Glycine max GLYMA_09G240600 (Uncharacterized protein)

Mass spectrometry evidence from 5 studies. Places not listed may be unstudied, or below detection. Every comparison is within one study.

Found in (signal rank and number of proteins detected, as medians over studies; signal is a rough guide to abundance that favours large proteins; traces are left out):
* alternative protein food	rank 300 of 4300 (1 study)
* leaf (Glycine max with Tetranychus urticae)	rank 240 of 840 (1 study)
* leaf	rank 420 of 1800 (3 studies, 160 to 440)
* radicle	rank 1300 of 3100 (1 study)